**Mus musculus Tubulin monoglutamylase TTLL4 (Ttll4) [Q80UG8]**

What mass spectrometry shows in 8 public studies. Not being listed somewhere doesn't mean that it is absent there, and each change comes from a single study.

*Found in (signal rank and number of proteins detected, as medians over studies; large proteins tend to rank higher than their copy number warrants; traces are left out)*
* CD8+ T cells — #3700 of 6800 (1 study)
* ML-1 cells — #4400 of 7000 (1 study)
* round spermatids — #4800 of 7000 (1 study)
* spermatogonia — #5100 of 7300 (1 study)

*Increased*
* primary CD4+ T cells from mice transduced with an empty vector; CD3/CD28 activation for 48 h vs non-stimulated, empty vector: quantified only in Control 48 h (n=4)
* sorted male germ cells from mouse testis; early pachytene vs zygotene spermatocytes: 1.8× (n=3)

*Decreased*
* mouse embryonic fibroblasts and early iPSC colonies during reprogramming with Yamanaka factors; CYLD-deficient vs wild-type, day 4 of reprogramming: quantified only in WT day 4 (n=3)
* mouse EPP2 pancreatic cancer cells with doxycycline-induced Cas9; 50 nM rapamycin (40 h) vs DMSO in Ctu1 knockout cells: 1.8× (n=5)
* mouse EPP2 pancreatic cancer cells with doxycycline-induced Cas9; 50 nM rapamycin (40 h) vs DMSO in Elp3 knockout cells: 2.1× (n=5)
* mouse Hepa1-6 hepatoma cells; 6-AN/Cys@ZIF-8 (24 h) vs untreated: 1.9× (n=4)

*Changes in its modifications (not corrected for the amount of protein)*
* S1136 phosphorylation (Q80UG8): ULK1/ULK2 double knockout mouse embryonic fibroblasts; HBSS starvation (1 h) vs fed DMEM, in ULK1-re-expressing cells: 1.8× lower (n=5)